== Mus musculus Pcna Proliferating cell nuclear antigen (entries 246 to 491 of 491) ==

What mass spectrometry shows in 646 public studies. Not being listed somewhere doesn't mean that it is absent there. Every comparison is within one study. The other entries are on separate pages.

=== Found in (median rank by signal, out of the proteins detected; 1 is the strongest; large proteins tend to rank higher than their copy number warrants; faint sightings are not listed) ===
submandibular gland  #1600 of 3900 (1 study)
astrocytes  #2100 of 6800 (2 studies, 1000 to 3300)
diaphragm  #2100 of 6100 (1 study)
glomeruli  #2600 of 9700 (1 study)
hepatocytes  #2200 of 6600 (3 studies, 2100 to 4000)
tendon  #1600 of 3600 (1 study)
aorta  #1900 of 4600 (2 studies, 1800 to 1900)
neural retina  #2200 of 6200 (2 studies, 1300 to 3100)
back skin dermis  #1200 of 1900 (1 study)
visceral adipose tissue  #2200 of 6300 (2 studies, 1600 to 2800)
cortical GFP-negative cells  #1800 of 3900 (2 studies, 1700 to 1800)
cardiac endothelial cells  #1300 of 2100 (1 study)
podocytes  #2100 of 5500 (2 studies, 1100 to 3100)
cardiomyocytes  #2200 of 5800 (2 studies, 1800 to 2500)
retina  #2000 of 4800 (9 studies, middle half 1500 to 2300)
saliva  #1600 of 2700 (1 study)
lung neutrophils  #1900 of 4000 (2 studies, 1400 to 2400)
epididymal white adipose tissue  #2300 of 5500 (4 studies, 1800 to 2500)
subcutaneous adipose tissue  #2500 of 6200 (2 studies, 1200 to 3800)
pancreatic islets  #2400 of 5900 (5 studies, 1300 to 3400)
primary hepatocytes  #2200 of 4900 (2 studies, 2000 to 2500)
glomerular endothelial cells  #2000 of 4000 (1 study)
kidney tubules  #2600 of 6100 (2 studies, 2400 to 2800)
adipose tissue  #2700 of 6500 (1 study)
subcutaneous white adipose tissue  #2600 of 6100 (3 studies, 2100 to 3400)
liver  #2400 of 5200 (56 studies, middle half 1900 to 3100)
heart left ventricle  #2300 of 4600 (4 studies, 570 to 3200)
kidney  #2700 of 6200 (14 studies, middle half 1600 to 3400)
heart  #2500 of 4800 (15 studies, middle half 1500 to 2900)
primary neurons  #3400 of 9200 (1 study)
cerebrospinal fluid  #1900 of 2800 (1 study)
left atrium  #2700 of 5500 (1 study)
right atrium  #2700 of 5500 (1 study)
nucleus pulposus  #2400 of 4300 (1 study)
dentate gyrus granule cell layer  #2300 of 3700 (1 study)
soleus muscle  #2600 of 5000 (2 studies, 2400 to 2900)
brown adipose tissue  #2700 of 5300 (6 studies, 2000 to 3200)
dorsal root ganglion  #3400 of 7900 (3 studies, 2700 to 4200)
striatum  #3400 of 7800 (3 studies, 3000 to 4400)
gastric epithelial cells  #2600 of 4400 (1 study)
brain  #3300 of 6700 (16 studies, middle half 2700 to 4000)
liver endothelial cells  #2600 of 4100 (1 study)
left ventricle  #2900 of 4900 (4 studies, 1200 to 3500)
brain endothelial cells  #2900 of 4900 (4 studies, 1800 to 3500)
cerebral cortex  #3400 of 6700 (6 studies, 1900 to 4900)
gonadal adipose tissue  #3400 of 6400 (1 study)
cerebellum  #3300 of 6000 (7 studies, 790 to 4800)
thalamus  #4100 of 8800 (1 study)
circle of Willis  #2700 of 4000 (1 study)
midbrain  #3100 of 5100 (1 study)
right ventricle  #3200 of 4900 (3 studies, 2600 to 3200)
dentate gyrus  #3200 of 4700 (1 study)
prefrontal cortex  #3700 of 6200 (3 studies, 1900 to 3800)
hippocampus  #4100 of 6700 (7 studies, 3500 to 5000)
hippocampal graft (Homo sapiens with Mus musculus)  #5100 of 7600 (1 study)
mammary xenograft tumor (Homo sapiens with Mus musculus)  #5600 of 8100 (1 study)

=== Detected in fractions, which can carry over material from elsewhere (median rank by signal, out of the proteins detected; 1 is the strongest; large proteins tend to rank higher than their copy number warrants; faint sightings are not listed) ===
mesothelial cells, cytosol  #90 of 4200 (1 study)
MH-S cells, extracellular vesicles  #93 of 4300 (1 study)
small intestinal epithelial cells, cytosol  #110 of 4900 (1 study)
hepatic stellate cells, cytosol  #93 of 3100 (1 study)
stem cells, chromatin  #120 of 4300 (1 study)
MIN6 cells, culture medium  #66 of 1100 (1 study)
embryonic stem cells, cytosol  #120 of 3300 (1 study)
bone marrow, cytoplasm  #180 of 7300 (1 study)
cytotoxic T cells, culture medium  #69 of 1000 (1 study)
C2C12 cells, cytoplasm  #180 of 6900 (1 study)
embryonic stem cells, nuclear extract  #140 of 3200 (2 studies, 82 to 200)
bone marrow-derived macrophages, culture medium  #87 of 1200 (1 study)
pancreatic cancer cell lines, culture medium  #66 of 650 (1 study)
RAW264.7 cells, culture medium  #74 of 680 (1 study)
MC38 cells, culture medium  #120 of 1800 (1 study)
cytotoxic T cells, extracellular vesicles  #75 of 590 (1 study)
early differentiated embryonic stem cells, chromatin  #200 of 4200 (1 study)
Renca cells, extracellular vesicles  #96 of 840 (1 study)
embryonic stem cells, chromatin  #200 of 3500 (5 studies, 110 to 440)
epiblast stem cells, chromatin  #240 of 4000 (1 study)
pancreatic cancer cells, culture medium  #200 of 2800 (1 study)
bone marrow c-Kit+ cells, culture medium  #130 of 1000 (1 study)
embryonic stem cells, acid-extracted histones  #140 of 1200 (1 study)
bone marrow, membranes  #440 of 8500 (1 study)
frontal cortex, synaptosomes  #280 of 3000 (1 study)
embryonic fibroblasts, culture medium  #260 of 2300 (2 studies, 72 to 450)
MIN6 cells, extracellular vesicles  #190 of 1100 (1 study)
cortical cultures, culture medium  #310 of 2500 (1 study)
cortical cultures, culture medium (Mus musculus with Human alphaherpesvirus 1)  #320 of 2600 (1 study)
T-cell blasts, exosomes  #360 of 3100 (1 study)
C2C12 cells, nucleus  #510 of 5800 (1 study)
brain microvessels, microvascular fragments  #670 of 9100 (1 study)
brain endothelial cells, extracellular vesicles  #500 of 4900 (1 study)
mesothelial cells, membranes  #560 of 6000 (1 study)
embryonic stem cells, nucleus  #470 of 4200 (3 studies, 87 to 620)
RAW264.7 cells, phagosomes  #380 of 2800 (1 study)
iKras PDAC cells, OOPS organic phase  #380 of 2600 (1 study)
bone marrow neutrophils, neutrophil extracellular traps (Mus musculus with SFTS virus)  #480 of 4200 (1 study)
cancer-associated fibroblasts, culture medium  #440 of 3400 (1 study)
gonadal white adipocytes, culture medium  #620 of 6900 (1 study)
8661 pancreatic cancer cells, culture medium  #410 of 2600 (1 study)
embryonic fibroblasts, membranes  #530 of 3700 (1 study)
astrocytes, culture medium  #510 of 3400 (1 study)
leptotene/zygotene spermatocytes, chromatin  #360 of 1700 (1 study)
pancreas, soluble fraction  #560 of 4000 (1 study)
bone marrow neutrophils, neutrophil extracellular traps  #610 of 4600 (1 study)
embryonic stem cells, mitotic chromosomes  #500 of 3100 (1 study)
brain endothelial cells, culture medium  #410 of 2000 (1 study)
induced regulatory T cells, cell surface  #460 of 2400 (1 study)
embryonic fibroblasts, cytoplasm  #420 of 2000 (1 study)
hepatic stellate cells, membranes  #590 of 3900 (1 study)
retina outer nuclear layer, outer nuclear layer  #560 of 3200 (1 study)
testis, 80S ribosomes  #400 of 1400 (1 study)
J774 macrophages, light membranes  #630 of 3100 (1 study)
9091 pancreatic cancer cells, culture medium  #620 of 2700 (1 study)
cerebral cortex, cytosol  #1100 of 8200 (1 study)
small intestinal epithelial cells, membranes  #960 of 6400 (1 study)
E0771 LM2 cells, plasma membrane  #730 of 3300 (1 study)
lung, nuclear extract  #1100 of 7400 (1 study)
hippocampus, cytosol  #1100 of 7800 (1 study)
GT1-7 cells, mitochondria  #770 of 3400 (1 study)
iKras PDAC cells, RNA-bound proteins (OOPS interface)  #630 of 2200 (1 study)
pluripotent stem cells, chromatin  #1100 of 5600 (1 study)
brown adipose tissue, mitochondria  #1000 of 4300 (1 study)
retina photoreceptor segments, photoreceptor segments  #890 of 3000 (1 study)
T-cell blasts, T-cell immunological synaptosomes  #980 of 3300 (1 study)
liver, nuclear extract  #1600 of 6500 (1 study)
kidney, nuclear extract  #2100 of 7200 (1 study)

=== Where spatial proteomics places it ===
cytosol (UniProt gives nucleus)  RAW264.7 cells
cytoplasm (UniProt gives nucleus)  liver

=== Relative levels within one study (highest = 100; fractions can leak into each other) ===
thymus 100, spleen 22, lung 10
BV-2 cells 100, cultured microglia 16, microglia 11
bone marrow 100, spleen 85, large intestine 21, small intestine 20, down to brain 2
paw skin 100, dorsal root ganglion 23, sciatic nerve 18, dorsal spinal cord 16
fractions of neural stem cells: cytosol 100, whole 55, nucleus 48
fractions of 4T1 cells: small extracellular vesicles 100, large extracellular vesicles 96, blebbisomes 72, 2800 g pellet 65, down to motile vesicles 8

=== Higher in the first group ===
low-quality vs standard-quality feeder layer, medium at 6 h — conditioned medium of lethally irradiated mouse 3T3-J2 fibroblast feeder cells — 2x (n=3)
high-fat diet vs normal chow diet — aorta arch of adult male Ldlr-/- mice — 1.8x (n=5)
LPS + IL-4 stimulation vs naive — primary B cells from mouse lymph nodes, activated in culture — 4.6x (n=3)
activated vs naive — primary B cells from mouse lymph nodes — 4x (n=3)
LPS and IL-4 (24 h) vs naive — CD19+ B cells sorted from lymph nodes of adult C57BL/6 mice — 3.3x (n=3)
anti-CD40 (40 h) vs naive — B cells purified from lymph nodes of adult C57BL/6 mice — 2.7x (n=3)
anti-CD40 + IL-4 (40 h) vs naive — B cells purified from lymph nodes of adult C57BL/6 mice — 5.4x (n=3)
anti-IgM (40 h) vs naive — B cells purified from lymph nodes of adult C57BL/6 mice — 9.6x (n=3)
anti-IgM + anti-CD40 (40 h) vs naive — B cells purified from lymph nodes of adult C57BL/6 mice — 9.4x (n=3); this study has 2 more such comparisons
blastocyst vs full-grown oocyte — blastocysts from C57BL/6J female x PWK/PhJ male mice, cultured in vitro from 8-cell embryos vs full-grown oocytes of C57BL/6J female mice — 2.2x (n=2)
Candida albicans infection (5 days) vs PBS injection — flow-sorted bone marrow neutrophils of adult mice — 1.8x (n=3)
24 h anti-CD3/CD28 activation vs resting, wild type — naive CD4 T cells sorted from lymph nodes of mice — 4x (n=3)
CD3/CD28 stimulation for 48 h vs not stimulated, Foxk1 knockout — CD8+ T cells from wild-type mice — 3.9x (n=4)
lysolecithin lesion at 7 dpi vs no injection — corpus callosum of mice — 2.2x (n=4)
lysolecithin lesion at 14 dpi vs no injection — corpus callosum of mice — 2.1x (n=5)
EGF + bFGF vs bFGF alone (10-day culture) — astrocytes cultured from postnatal cerebral cortex of C57BL/6J mice — 1.8x (n=4)
day 3 vs day 0 of reprogramming, wild-type — mouse embryonic fibroblasts and early iPSC colonies during reprogramming with Yamanaka factors — 1.9x (n=3)
day 3 vs day 0 of reprogramming, CYLD-deficient — mouse embryonic fibroblasts and early iPSC colonies during reprogramming with Yamanaka factors — 1.6x (n=3)
8 weeks high-fat diet vs 8 weeks regular chow — epididymal visceral white adipose tissue of mice — 3.2x (n=5)
4 weeks high-fat diet then 4 weeks chow vs 8 weeks regular chow — epididymal visceral white adipose tissue of mice — 4.5x (n=5)
pilocarpine-induced status epilepticus vs mock treatment, both 24 h after, diazepam given to both — hippocampus of adult male C57BL/6N mice — 1.3x (n=4)
unilateral ureteral obstruction vs sham operation — kidney of adult mice — quantified only in UUO (n=5)
ischemia-reperfusion injury vs sham, both on control diet — kidney of male mice — 1.7x (n=3)
liver-specific Uox knockout vs control — kidney of mice with hepatocyte-specific Uox deletion and control mice — 1.6x (n=6)
anti-THSD7A IgG vs control IgG, in wild-type mice — isolated glomeruli of mice — 1.6x (n=7)
CDAHFD vs regular chow — liver of mice — 2x (n=6)
CCl4 vs olive oil control — liver of male C57BL/6 mice — 2.9x (n=3)
MYC-driven hepatocellular carcinoma (MYC on) vs normal liver (MYC off) — liver of LAP-tTA/tetO-MYC mice — 4.2x (n=9)
high-fat diet vs regular chow diet, 6 months — liver of Ldlr-deficient mice — 1.9x (n=6)
partial hepatectomy vs control — liver of mice — 16x (n=7)
bleomycin (21 days) vs PBS, in wild type — lung of adult C57BL/6J mice — 1.4x (n=3)
R3327-5'A cell injection (lung metastases) vs PBS injection — tumor interstitial fluid from lungs of adult mice — 3.4x (n=5)
APP NL-G-F knock-in vs wild type, 12 months old — CD11b-positive microglia isolated from cerebrum of mice — 2.5x (n=3)
24 h activation with anti-CD3/CD28 vs resting, young mice — naive CD4+ T cells purified from spleens of mice — 10x (n=3)
postnatal day 21 vs day 15 — oocytes isolated from mouse ovaries — 1.6x (n=6)
Pkp2 conditional knockout vs control — right ventricle of mice — 1.9x (n=5)
round spermatids vs late diplotene spermatocytes — sorted male germ cells from mouse testis — 3.2x (n=3)
spared nerve injury vs sham surgery, 14 days after — sciatic nerve of 4-week-old female mice — 2.4x (n=5)
spared nerve injury vs sham surgery, 14 days after — sciatic nerve of 4-week-old male mice — 2.5x (n=6)
activated (CD11a-positive) vs control (CD11a-negative) CD4+ T cells, in wild-type mice — flow-sorted splenic CD4+ T cells from Plasmodium chabaudi-infected mice at day 6 of infection — 5x (n=3)
activated (CD11a-positive) vs control (CD11a-negative) CD4+ T cells, in P2rx7 knockout mice — flow-sorted splenic CD4+ T cells from Plasmodium chabaudi-infected mice at day 6 of infection — 7.7x (n=3)

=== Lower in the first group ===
MYCi361 vs untreated, both activated — primary B cells from mouse lymph nodes — 1.8x (n=3)
TLR9 ligand added vs none, in wild-type B cells stimulated with anti-IgM and anti-CD40 — splenic CD23+ B cells from mice, purified and stimulated in vitro — 2.2x (n=4)
TLR9 ligand added vs none, in Rock1 knockout B cells stimulated with anti-IgM and anti-CD40 — splenic CD23+ B cells from mice, purified and stimulated in vitro — 2.3x (n=4)
midostaurin (100 nM, 24 h) vs untreated — subcellular fractions of mouse Ba/F3 cells expressing FLT3-ITD in the juxtamembrane domain — 4.2x (n=3)
mTOR inhibitor (5 days) vs normal E4.5 — single pre-implantation mouse embryos — 1.9x (n=4)
CPT1 inhibitor vs none, both under mTOR inhibitor for 5 days — single pre-implantation mouse embryos — 1.5x (n=4)
M1 polarisation vs M0, wild-type macrophages — conditioned medium (secretome) of cultured wild-type mouse bone marrow-derived macrophages — 2.8x (n=4)
M1 polarisation vs M0, c-Rel knockout macrophages — conditioned medium (secretome) of cultured c-Rel knockout mouse bone marrow-derived macrophages — 1.8x (n=4)
4 weeks vs 1 week of age — brain of C57BL/6J mice — 4.6x (n=9)
Pex2 knockout vs control — brainstem of 10-day-old mice — 1.6x (n=5)
CD3/CD28 activation for 48 h vs non-stimulated, empty vector — primary CD4+ T cells from mice transduced with an empty vector — 1.7x (n=4)
C. rodentium-attached vs non-attached cells, wild-type infection at 6 dpi — EpCAM+ colonic epithelial cells sorted from distal colon of C57BL/6 mice — 2.6x (n=3)
C. rodentium-attached vs non-attached cells, CRM12 infection at 6 dpi — EpCAM+ colonic epithelial cells sorted from distal colon of C57BL/6 mice — 2x (n=3)
oxaliplatin (25 uM, 48 h) vs vehicle — cultured dorsal root ganglion explants of adult wild-type mice — 1.5x (n=4)
CYLD-deficient vs wild-type, day 3 of reprogramming — mouse embryonic fibroblasts and early iPSC colonies during reprogramming with Yamanaka factors — 1.8x (n=3)
TGFB1 vs untreated, in wild-type hepatocytes — conditioned medium (secretome) of cultured wild-type mouse hepatocytes — 2.2x (n=4)
day 4 neutrophils vs day 0 progenitors, control cells — neutrophils differentiated from mouse Hoxb8 cells for 4 days vs mouse Hoxb8 cell-derived progenitors, before differentiation — 3.1x (n=3)
differentiated enterocyte-like state (Wnt inhibition with IWP-2) vs crypt-like state (Wnt stimulation with CHIR99021) — mini-gut organoids grown from mouse Lgr5+ intestinal stem cells in Matrigel — 3.5x (n=3)
differentiated (Wnt inhibition, IWP-2) vs crypt-like (Wnt stimulation, CHIR99021) — mini-gut organoids grown in Matrigel from mouse Lgr5+ intestinal stem cells — 3.6x (n=3)
4 weeks vs 1 week of age — kidney of C57BL/6J mice — 4.4x (n=10)
postnatal day 1 vs embryonic day 15.5, wild type — whole lenses of postnatal day 1 C57BL/6J mice vs whole lenses of embryonic day 15.5 C57BL/6J mice — 2.1x (n=3)
postnatal day 30 vs postnatal day 1, wild type — whole lenses of postnatal day 30 C57BL/6J mice vs whole lenses of postnatal day 1 C57BL/6J mice — 1.3x (n=3)
AML1-ETO-driven vs MLL-AF9-driven leukemia — leukemia stem cell-enriched GFP+Kit+ bone marrow cells from mice transplanted with LSK cells transduced with an oncogene — 1.7x (n=4)
NPLC0393 vs no NPLC0393, both with CCl4 — liver of male C57BL/6 mice — 2.5x (n=3)
4 weeks vs 1 week of age — liver of C57BL/6J mice — 2.3x (n=10)
Suox knockout vs wild type — liver of mice — 2.6x (n=5)
Neisseria OMVs (50 µg/mL, 24 h) vs PBS — mouse macrophages in culture — 1.9x (n=3)
LPS (100 ng/ml, 24 h) vs untrained — macrophages differentiated in culture from mouse Hoxb8 progenitors with M-CSF — 2.7x (n=4)
poly(I:C) (10 µg/ml, 24 h) vs untrained — macrophages differentiated in culture from mouse Hoxb8 progenitors with M-CSF — 2.7x (n=4)
IL-4 vs untreated — cultured primary mouse mast cells — 1.8x (n=4)
IgE and IL-4 vs untreated — cultured primary mouse mast cells — 1.8x (n=4)
4F mini-oocytes (day 21) vs in vivo fully grown oocytes — oocyte-like cells (mini-oocytes) induced in culture from mouse embryonic stem cells vs fully grown oocytes collected from ovaries of mice — 3.2x (n=3)
8F mini-oocytes (day 21) vs in vivo fully grown oocytes — oocyte-like cells (mini-oocytes) induced in culture from mouse embryonic stem cells vs fully grown oocytes collected from ovaries of mice — 3.9x (n=3)
monocytic MDSC vs TAM — purified monocytic myeloid-derived suppressor cells differentiated ex vivo from bone marrow of C57BL/6 mice vs ex vivo differentiated bone marrow-derived myeloid cells of C57BL/6 mice cultured in B16F0-MCSF conditioned medium — 2.7x (n=3)
E15.5 vs E14 — neocortex lysate of CD-1 mice — 2.7x (n=3)
P0 vs E17 — neocortex lysate of CD-1 mice — 5.1x (n=3)
ERK inhibitor (24 h) vs DMSO — primary myoblasts isolated from mouse gastrocnemius muscle and expanded in culture — 3x (n=3)
repeated LPS stimulation (LPS-tolerant) vs untreated — serum-free culture medium (secretome) of mouse RAW264.7 macrophages — 1.7x (n=4)
repeated LPS stimulation (LPS-tolerant) vs single LPS stimulation — serum-free culture medium (secretome) of mouse RAW264.7 macrophages — 1.7x (n=4)
dietary restriction vs ad libitum feeding — small intestinal crypts of young mice — 1.7x (n=4)
zygotene vs leptotene spermatocytes — sorted male germ cells from mouse testis — 1.9x (n=3)
early diplotene vs late pachytene spermatocytes — sorted male germ cells from mouse testis — 3.1x (n=3)
4 weeks vs 1 week of age — spleen of C57BL/6J mice — 2.5x (n=10)
8 weeks vs 4 weeks of age — spleen of C57BL/6J mice — 2.2x (n=10)
cold (5 °C) vs thermoneutral (30 °C), 3 weeks — subcutaneous white adipose tissue of male C57BL/6J mice — 1.5x (n=5)
pathogenic Th2 (TSLP + anti-GITR) vs classical Th2 polarisation, in HDAC1 knockout cells — in vitro polarised CD4+ T cells from spleen and lymph nodes of mice — 1.3x (n=4)

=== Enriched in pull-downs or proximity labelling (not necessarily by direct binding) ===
10 µM sterculic acid vs vehicle, no LPS — streptavidin pull-downs of biotin-tetrazine clicked proteins from mouse DC2.4 dendritic cells — 2.1x (n=3)
10 µM sterculic acid vs vehicle, both after 100 ng/mL LPS for 24 h — streptavidin pull-downs of biotin-tetrazine clicked proteins from mouse DC2.4 dendritic cells — 2.3x (n=3)
anti-GR pull-down vs IgG pull-down, in wild-type cells — anti-GR ChIP pull-downs from mouse embryonic fibroblasts — quantified only in wild-type GR (n=3)
EdU pulse vs DMSO control, harvested immediately — streptavidin pull-downs of EdU-labelled DNA-bound proteins from murine polyomavirus-infected C57 mouse embryonic fibroblasts — 32x (n=5)
EdU pulse-chase (2 h) vs DMSO control with 2 h chase — streptavidin pull-downs of EdU-labelled DNA-bound proteins from murine polyomavirus-infected C57 mouse embryonic fibroblasts — 33x (n=5)
CHD1 antibody pull-down vs IgG control pull-down — anti-CHD1 pull-downs of crosslinked chromatin from mouse prostate adenocarcinoma epithelial cells vs anti-IgG pull-downs of crosslinked chromatin from mouse prostate adenocarcinoma epithelial cells — 2.9x (n=2)
wild-type Cplx4 peptide pull-down vs SNARE-binding-deficient mutant Cplx4 peptide pull-down — Cplx4 peptide affinity purifications from detergent extracts of adult mouse retina — 2.1x (n=6, technical repeats)

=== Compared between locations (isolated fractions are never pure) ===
MoVes vs small EVs — extracellular vesicles from mouse 4T1 breast cancer cells — 9.9x lower (n=3)
MoVes vs large EVs — extracellular vesicles from mouse 4T1 breast cancer cells — 12x lower (n=3)
secretory progenitors and deep crypt secretory cells vs stem cells — Mus musculus — 1.5x lower (n=3)
GFP-positive interneurons vs GFP-negative cells, both from sham mice — Mus musculus — 1.8x higher (n=6)
cTECs vs mTECs — Mus musculus — 1.6x higher (n=3)
kidney vs liver, ZT4 — Mus musculus nuclear extract — 1.5x lower (n=3)
Lgr5-high cells vs Lgr5-low cells — Mus musculus — 2.4x higher (n=12)
lung vs kidney — Mus musculus — quantified only in lung (n=3)
lung vs liver, ZT7 — Mus musculus nuclear extract — 2.3x higher (n=3)
nucleus vs cytosol — mouse neural stem cells — 2x lower (n=4)
pDC vs cDC1 — Mus musculus — 2.2x lower (n=4)
pDC vs cDC2 — Mus musculus — 1.6x lower (n=4)
podocytes vs endothelial cells — Mus musculus — 2.9x higher (n=5)
outer nuclear layer vs photoreceptor segments, in control mice — Mus musculus — 1.9x higher (n=6)
epithelial cell-enriched fraction vs whole jejunum tissue — Mus musculus — 2.3x lower (n=9)
TIS vs parental cell lysate — Mus musculus T-cell blasts — 10x lower (n=3)
TIS vs parental cell lysate — Mus musculus T-cell blasts — 3.1x lower (n=3)
exosomes vs parental cell lysate — Mus musculus T-cell blasts — 2.1x lower (n=3)
thymus vs spleen — Mus musculus — 3.7x higher (n=3)

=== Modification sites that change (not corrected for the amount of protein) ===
Y211 phosphotyrosine (P17918): Fgfr2 lacking exon 18 vs full-length Fgfr2 — mouse NMuMG mammary epithelial cells stably expressing the indicated construct — 2.1x higher (n=3)